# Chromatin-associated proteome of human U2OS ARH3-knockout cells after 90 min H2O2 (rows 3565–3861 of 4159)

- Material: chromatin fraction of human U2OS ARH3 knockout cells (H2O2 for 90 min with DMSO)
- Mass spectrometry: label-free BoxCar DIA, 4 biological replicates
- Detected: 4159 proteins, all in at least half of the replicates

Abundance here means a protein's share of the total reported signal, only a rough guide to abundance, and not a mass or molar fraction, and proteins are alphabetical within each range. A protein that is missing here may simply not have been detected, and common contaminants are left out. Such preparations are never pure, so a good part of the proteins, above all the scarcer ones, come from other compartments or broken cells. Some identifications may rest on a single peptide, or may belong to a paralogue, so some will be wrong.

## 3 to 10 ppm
Gene name	Accession	Name
ABCF3	Q9NUQ8	ATP-binding cassette sub-family F member 3
ACAD11	Q709F0	Acyl-CoA dehydrogenase family member 11
ACAD8	Q9UKU7	Isobutyryl-CoA dehydrogenase, mitochondrial
ACADSB	P45954	Short/branched chain specific acyl-CoA dehydrogenase, mitochondrial
ACBD3	Q9H3P7	Golgi resident protein GCP60
ADAM9	Q13443	Disintegrin and metalloproteinase domain-containing protein 9
AKIP1	Q9NQ31	A-kinase-interacting protein 1
AKR1A1	P14550	Aldo-keto reductase family 1 member A1
ALG1	Q9BT22	Chitobiosyldiphosphodolichol beta-mannosyltransferase
AMOTL1	Q8IY63	Angiomotin-like protein 1
ANKLE2	Q86XL3	Ankyrin repeat and LEM domain-containing protein 2
ANKRD17	O75179	Ankyrin repeat domain-containing protein 17
AP3S1	Q92572	AP-3 complex subunit sigma-1
APEH	P13798	Acylamino-acid-releasing enzyme
APOL2	Q9BQE5	Apolipoprotein L2
ARAP1	Q96P48	Arf-GAP with Rho-GAP domain, ANK repeat and PH domain-containing protein 1
ARHGAP1	Q07960	Rho GTPase-activating protein 1
ARHGAP21	Q5T5U3	Rho GTPase-activating protein 21
ARHGEF12	Q9NZN5	Rho guanine nucleotide exchange factor 12
ARHGEF18	Q6ZSZ5	Rho guanine nucleotide exchange factor 18
ARHGEF26	Q96DR7	Rho guanine nucleotide exchange factor 26
ARHGEF39	Q8N4T4	Rho guanine nucleotide exchange factor 39
ARHGEF40	Q8TER5	Rho guanine nucleotide exchange factor 40
ARL6IP1	Q15041	ADP-ribosylation factor-like protein 6-interacting protein 1
ARL6IP6	Q8N6S5	ADP-ribosylation factor-like protein 6-interacting protein 6
ARMC1	Q9NVT9	Armadillo repeat-containing protein 1
ARNT	P27540	Aryl hydrocarbon receptor nuclear translocator
ATXN7	O15265	Ataxin-7
BAG5	Q9UL15	BAG family molecular chaperone regulator 5
BICD1	Q96G01	Protein bicaudal D homolog 1
BLVRB	P30043	Flavin reductase (NADPH)
BOLA3	Q53S33	BolA-like protein 3
BRAT1	Q6PJG6	Integrator complex assembly factor BRAT1
BTRC	Q9Y297	F-box/WD repeat-containing protein 1A
CCBE1	Q6UXH8	Collagen and calcium-binding EGF domain-containing protein 1
CCDC174	Q6PII3	Coiled-coil domain-containing protein 174
CCDC71	Q8IV32	Coiled-coil domain-containing protein 71
CCNB2	O95067	G2/mitotic-specific cyclin-B2
CCNE1	P24864	G1/S-specific cyclin-E1
CDH13	P55290	Cadherin-13
CENPQ	Q7L2Z9	Centromere protein Q
CENPX	A8MT69	Centromere protein X
CETN2	P41208	Centrin-2
CIAO1	O76071	Probable cytosolic iron-sulfur protein assembly protein CIAO1
CLASP2	O75122	CLIP-associating protein 2
CLOCK	O15516	Circadian locomoter output cycles protein kaput
CLPTM1	O96005	Putative lipid scramblase CLPTM1
CLU	P10909	Clusterin
CNNM4	Q6P4Q7	Metal transporter CNNM4
CNOT7	Q9UIV1	CCR4-NOT transcription complex subunit 7
CNOT9	Q92600	CCR4-NOT transcription complex subunit 9
COL6A2	P12110	Collagen alpha-2(VI) chain
COPS8	Q99627	COP9 signalosome complex subunit 8
CORO7	P57737	Coronin-7
CPEB2	Q7Z5Q1	Cytoplasmic polyadenylation element-binding protein 2
CROT	Q9UKG9	Peroxisomal carnitine O-octanoyltransferase
CSAG1/CSAG2	Q6PB30	Chondrosarcoma-associated gene 1 protein
CSNK1G1	Q9HCP0	Casein kinase I isoform gamma-1
DBT	P11182	Lipoamide acyltransferase component of branched-chain alpha-keto acid dehydrogenase complex, mitochondrial
DDAH2	O95865	Putative hydrolase DDAH2
DLG5	Q8TDM6	Disks large homolog 5
DMTN	Q08495	Dematin
DNAJC1	Q96KC8	DnaJ homolog subfamily C member 1
DPP3	Q9NY33	Dipeptidyl peptidase 3
DSP	P15924	Desmoplakin
DTX2	Q86UW9	Probable E3 ubiquitin-protein ligase DTX2
DYSF	O75923	Dysferlin
ECT2	Q9H8V3	Protein ECT2
EFNB1	P98172	Ephrin-B1
EI24	O14681	Etoposide-induced protein 2.4 homolog
ELP3	Q9H9T3	Elongator complex protein 3
EME1	Q96AY2	Structure-specific endonuclease subunit EME1
EPM2AIP1	Q7L775	EPM2A-interacting protein 1
ERCC6L	Q2NKX8	DNA excision repair protein ERCC-6-like
ESRRB/ESRRA	O95718	Steroid hormone receptor ERR2
FAM3C	Q92520	Protein FAM3C
FAM76B	Q5HYJ3	Protein FAM76B
FAM91A1	Q658Y4	Protein FAM91A1
FANCB	Q8NB91	Fanconi anemia group B protein
FANCM	Q8IYD8	Fanconi anemia group M protein
FAT1	Q14517	Protocadherin Fat 1
FKBP1A	P62942	Peptidyl-prolyl cis-trans isomerase FKBP1A
FOXP3	Q9BZS1	Forkhead box protein P3
FRA10AC1	Q70Z53	Protein FRA10AC1
FTO	Q9C0B1	Alpha-ketoglutarate-dependent dioxygenase FTO
FUNDC2	Q9BWH2	FUN14 domain-containing protein 2
FUT8	Q9BYC5	Alpha-(1,6)-fucosyltransferase
GALNT7	Q86SF2	N-acetylgalactosaminyltransferase 7
GEMIN2	O14893	Gem-associated protein 2
GFPT1	Q06210	Glutamine--fructose-6-phosphate aminotransferase [isomerizing] 1
GHDC	Q8N2G8	GH3 domain-containing protein
GINS2	Q9Y248	DNA replication complex GINS protein PSF2
GLCE	O94923	D-glucuronyl C5-epimerase
GLRX3	O76003	Glutaredoxin-3
GOLGA2	Q08379	Golgin subfamily A member 2
GON4L	Q3T8J9	GON-4-like protein
GPANK1	O95872	G patch domain and ankyrin repeat-containing protein 1
GPHN	Q9NQX3	Gephyrin
GRN	P28799	Progranulin
GSK3A	P49840	Glycogen synthase kinase-3 alpha
GSTO1	P78417	Glutathione S-transferase omega-1
GTPBP10	A4D1E9	GTP-binding protein 10
GUSB	P08236	Beta-glucuronidase
HDGFL3	Q9Y3E1	Hepatoma-derived growth factor-related protein 3
HEXB	P07686	Beta-hexosaminidase subunit beta
HJURP	Q8NCD3	Holliday junction recognition protein
HMGA2	P52926	High mobility group protein HMGI-C
HMGN4	O00479	High mobility group nucleosome-binding domain-containing protein 4
HOXB7	P09629	Homeobox protein Hox-B7
HPF1	Q9NWY4	Histone PARylation factor 1
HPSE	Q9Y251	Heparanase
HSD17B8	Q92506	(3R)-3-hydroxyacyl-CoA dehydrogenase
ICE2	Q659A1	Little elongation complex subunit 2
IDE	P14735	Insulin-degrading enzyme
ING1	Q9UK53	Inhibitor of growth protein 1
ISOC2	Q96AB3	Isochorismatase domain-containing protein 2
IST1	P53990	IST1 homolog
KATNA1/KATNAL1	O75449	Katanin p60 ATPase-containing subunit A1
KCTD9	Q7L273	BTB/POZ domain-containing protein KCTD9
KDM4B	O94953	Lysine-specific demethylase 4B
KIF18A	Q8NI77	Kinesin-like protein KIF18A
KIRREL1	Q96J84	Kin of IRRE-like protein 1
KLF16	Q9BXK1	Krueppel-like factor 16
KNL1	Q8NG31	Outer kinetochore KNL1 complex subunit KNL1
L1CAM	P32004	Neural cell adhesion molecule L1
LAMB2	P55268	Laminin subunit beta-2
LAMB3	Q13751	Laminin subunit beta-3
LAMC2	Q13753	Laminin subunit gamma-2
LAT2	Q9GZY6	Linker for activation of T-cells family member 2
LRCH4	O75427	Leucine-rich repeat and calponin homology domain-containing protein 4
LTV1	Q96GA3	Protein LTV1 homolog
LYPLA1	O75608	Acyl-protein thioesterase 1
LZIC	Q8WZA0	Protein LZIC
MAFF	Q9ULX9	Transcription factor MafF
MARK2	Q7KZI7	Serine/threonine-protein kinase MARK2
MBD4	O95243	Methyl-CpG-binding domain protein 4
MED13L	Q71F56	Mediator of RNA polymerase II transcription subunit 13-like
MED28	Q9H204	Mediator of RNA polymerase II transcription subunit 28
MEF2D	Q14814	Myocyte-specific enhancer factor 2D
MFGE8	Q08431	Lactadherin
MFN1	Q8IWA4	Mitofusin-1
MFSD10	Q14728	Major facilitator superfamily domain-containing protein 10
MIB1	Q86YT6	E3 ubiquitin-protein ligase MIB1
MICAL2	O94851	[F-actin]-monooxygenase MICAL2
MICOS13	Q5XKP0	MICOS complex subunit MIC13
MRC2	Q9UBG0	C-type mannose receptor 2
MRPL58	Q14197	Large ribosomal subunit protein mL62
MRPS11	P82912	Small ribosomal subunit protein uS11m
MT2A/MT1E/MT1G/…	P02795	Metallothionein-2
MTARC1/MTARC2	Q5VT66	Mitochondrial amidoxime-reducing component 1
MTMR2	Q13614	Phosphatidylinositol-3,5-bisphosphate 3-phosphatase MTMR2
MYH2	Q9UKX2	Myosin-2
MYO5B	Q9ULV0	Unconventional myosin-Vb
MYO6	Q9UM54	Unconventional myosin-VI
NAA35	Q5VZE5	N-alpha-acetyltransferase 35, NatC auxiliary subunit
NCK1	P16333	SH2/SH3 adapter protein NCK1
NDUFA11	Q86Y39	NADH dehydrogenase [ubiquinone] 1 alpha subcomplex subunit 11
NECTIN2	Q92692	Nectin-2
NEDD4L	Q96PU5	E3 ubiquitin-protein ligase NEDD4-like
NFASC	O94856	Neurofascin
NOTCH3	Q9UM47	Neurogenic locus notch homolog protein 3
NR2C1	P13056	Nuclear receptor subfamily 2 group C member 1
NRDC	O43847	Nardilysin
NSFL1C	Q9UNZ2	NSFL1 cofactor p47
NTPCR	Q9BSD7	Cancer-related nucleoside-triphosphatase
NUP85	Q9BW27	Nuclear pore complex protein Nup85
OBSL1	O75147	Obscurin-like protein 1
OLFML3	Q9NRN5	Olfactomedin-like protein 3
OXSR1	O95747	Serine/threonine-protein kinase OSR1
PALM	O75781	Paralemmin-1
PARP10	Q53GL7	Protein mono-ADP-ribosyltransferase PARP10
PBX2	P40425	Pre-B-cell leukemia transcription factor 2
PEX11B	O96011	Peroxisomal membrane protein 11B
PEX14	O75381	Peroxisomal membrane protein PEX14
PFDN2	Q9UHV9	Prefoldin subunit 2
PFDN5	Q99471	Prefoldin subunit 5
PHF19	Q5T6S3	PHD finger protein 19
PHF20	Q9BVI0	PHD finger protein 20
PIAS2	O75928	E3 SUMO-protein ligase PIAS2
PIGK	Q92643	GPI-anchor transamidase
PIP4P1	Q86T03	Type 1 phosphatidylinositol 4,5-bisphosphate 4-phosphatase
PLEK2	Q9NYT0	Pleckstrin-2
PLP2	Q04941	Proteolipid protein 2
PM20D2	Q8IYS1	Xaa-Arg dipeptidase
PMS2P11	Q13670	Putative postmeiotic segregation increased 2-like protein 11
POLB	P06746	DNA polymerase beta
PPOX	P50336	Protoporphyrinogen oxidase
PPP1R12C	Q9BZL4	Protein phosphatase 1 regulatory subunit 12C
PRDM11	H3BSZ2	PR domain-containing protein 11
PRKAB1	Q9Y478	5'-AMP-activated protein kinase subunit beta-1
PRPF40B	Q6NWY9	Pre-mRNA-processing factor 40 homolog B
PRPSAP1	Q14558	Phosphoribosyl pyrophosphate synthase-associated protein 1
PRRC2B	Q5JSZ5	Protein PRRC2B
PSMB9	P28065	Proteasome subunit beta type-9
PTPMT1	Q8WUK0	Phosphatidylglycerophosphatase and protein-tyrosine phosphatase 1
RAB8A	P61006	Ras-related protein Rab-8A
RASA1	P20936	Ras GTPase-activating protein 1
RASAL2	Q9UJF2	Ras GTPase-activating protein nGAP
RAVER2	Q9HCJ3	Ribonucleoprotein PTB-binding 2
REEP5	Q00765	Receptor expression-enhancing protein 5
REXO2	Q9Y3B8	Oligoribonuclease, mitochondrial
RHOF	Q9HBH0	Rho-related GTP-binding protein RhoF
RNF168	Q8IYW5	E3 ubiquitin-protein ligase RNF168
RNF41	Q9H4P4	E3 ubiquitin-protein ligase NRDP1
RNGTT	O60942	mRNA-capping enzyme
RP2	O75695	Protein XRP2
RTF2	Q9BY42	Replication termination factor 2
SAP30BP	Q9UHR5	SAP30-binding protein
SCARF2	Q96GP6	Scavenger receptor class F member 2
SCD5	Q86SK9	Stearoyl-CoA desaturase 5
SDAD1	Q9NVU7	Protein SDA1 homolog
SETD5	Q9C0A6	Histone-lysine N-methyltransferase SETD5
SETDB1	Q15047	Histone-lysine N-methyltransferase SETDB1
SFT2D2	O95562	Vesicle transport protein SFT2B
SHROOM2	Q13796	Protein Shroom2
SKIC2	Q15477	Superkiller complex protein 2
SLC12A5/SLC12A6/SLC12A4	Q9H2X9	Solute carrier family 12 member 5
SLC35B2	Q8TB61	Adenosine 3'-phospho 5'-phosphosulfate transporter 1
SMAD1	Q15797	Mothers against decapentaplegic homolog 1
SMG8	Q8ND04	Nonsense-mediated mRNA decay factor SMG8
SNX2	O60749	Sorting nexin-2
SPECC1	Q5M775	Cytospin-B
SRP19	P09132	Signal recognition particle 19 kDa protein
STIM1	Q13586	Stromal interaction molecule 1
STK4/STK3	Q13043	Serine/threonine-protein kinase 4
SUCLG2	Q96I99	Succinate--CoA ligase [GDP-forming] subunit beta, mitochondrial
SUN1	O94901	SUN domain-containing protein 1
TACC1	O75410	Transforming acidic coiled-coil-containing protein 1
TACC2	O95359	Transforming acidic coiled-coil-containing protein 2
TADA1	Q96BN2	Transcriptional adapter 1
TAOK3	Q9H2K8	Serine/threonine-protein kinase TAO3
TBC1D23	Q9NUY8	TBC1 domain family member 23
TBRG4	Q969Z0	FAST kinase domain-containing protein 4
TCF12	Q99081	Transcription factor 12
TIPIN	Q9BVW5	TIMELESS-interacting protein
TMED4	Q7Z7H5	Transmembrane emp24 domain-containing protein 4
TMED5	Q9Y3A6	Transmembrane emp24 domain-containing protein 5
TMEM106B	Q9NUM4	Transmembrane protein 106B
TMEM185A/TMEM185B	Q8NFB2	Transmembrane protein 185A
TMOD2	Q9NZR1	Tropomodulin-2
TPP1	O14773	Tripeptidyl-peptidase 1
TRAF4	Q9BUZ4	TNF receptor-associated factor 4
TRIM22	Q8IYM9	E3 ubiquitin-protein ligase TRIM22
UBA2	Q9UBT2	SUMO-activating enzyme subunit 2
UBE2V1	Q13404	Ubiquitin-conjugating enzyme E2 variant 1
UBP1	Q9NZI7	Upstream-binding protein 1
UBR5	O95071	E3 ubiquitin-protein ligase UBR5
UPF3B	Q9BZI7	Regulator of nonsense transcripts 3B
UQCRH	P07919	Cytochrome b-c1 complex subunit 6, mitochondrial
USE1	Q9NZ43	Vesicle transport protein USE1
USP6NL	Q92738	USP6 N-terminal-like protein
USP9X	Q93008	Ubiquitin carboxyl-terminal hydrolase 9X
VAT1	Q99536	Synaptic vesicle membrane protein VAT-1 homolog
VPS26B	Q4G0F5	Vacuolar protein sorting-associated protein 26B
VPS33B	Q9H267	Vacuolar protein sorting-associated protein 33B
WDR11	Q9BZH6	WD repeat-containing protein 11
WDR5B	Q86VZ2	WD repeat-containing protein 5B
WRNIP1	Q96S55	ATPase WRNIP1
WWP1	Q9H0M0	NEDD4-like E3 ubiquitin-protein ligase WWP1
YBX2	Q9Y2T7	Y-box-binding protein 2
ZBED6	P86452	Zinc finger BED domain-containing protein 6
ZBTB48	P10074	Zinc finger and BTB domain-containing protein 48
ZC3H3	Q8IXZ2	Zinc finger CCCH domain-containing protein 3
ZDBF2	Q9HCK1	DBF4-type zinc finger-containing protein 2
ZKSCAN8	Q15776	Zinc finger protein with KRAB and SCAN domains 8
ZNF106	Q9H2Y7	Zinc finger protein 106
ZNF202	O95125	Zinc finger protein 202
ZNF32	P17041	Zinc finger protein 32
ZNF446	Q9NWS9	Zinc finger protein 446
ZNF467	Q7Z7K2	Zinc finger protein 467
ZNF746	Q6NUN9	Zinc finger protein 746
ZNF770	Q6IQ21	Zinc finger protein 770
ZW10	O43264	Centromere/kinetochore protein zw10 homolog

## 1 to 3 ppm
Symbol	Protein id	Protein
ARHGAP29	Q52LW3	Rho GTPase-activating protein 29
BUB1	O43683	Mitotic checkpoint serine/threonine-protein kinase BUB1
CENATAC	Q86UT8	Centrosomal AT-AC splicing factor
EVX1	F8W9J5	Homeobox even-skipped homolog protein 1
FBXO17	Q96EF6	F-box only protein 17
GORASP2	Q9H8Y8	Golgi reassembly-stacking protein 2
HADH	Q16836	Hydroxyacyl-coenzyme A dehydrogenase, mitochondrial
ISG20L2	Q9H9L3	Interferon-stimulated 20 kDa exonuclease-like 2
KIDINS220	Q9ULH0	Kinase D-interacting substrate of 220 kDa
LMCD1	Q9NZU5	LIM and cysteine-rich domains protein 1
MED25	Q71SY5	Mediator of RNA polymerase II transcription subunit 25
MIOS	Q9NXC5	GATOR2 complex protein MIOS
MTMR10	Q9NXD2	Myotubularin-related protein 10
NDRG3	Q9UGV2	Protein NDRG3
NF1	P21359	Neurofibromin
RAB12	Q6IQ22	Ras-related protein Rab-12
RELB	Q01201	Transcription factor RelB
REV1	Q9UBZ9	DNA repair protein REV1
SHC1	P29353	SHC-transforming protein 1
SMARCAD1	Q9H4L7	SWI/SNF-related matrix-associated actin-dependent regulator of chromatin subfamily A containing DEAD/H box 1
SYNE2	Q8WXH0	Nesprin-2
TNRC6B	Q9UPQ9	Trinucleotide repeat-containing gene 6B protein
TSEN34	Q9BSV6	tRNA-splicing endonuclease subunit Sen34
ZNF654	Q8IZM8	Zinc finger protein 654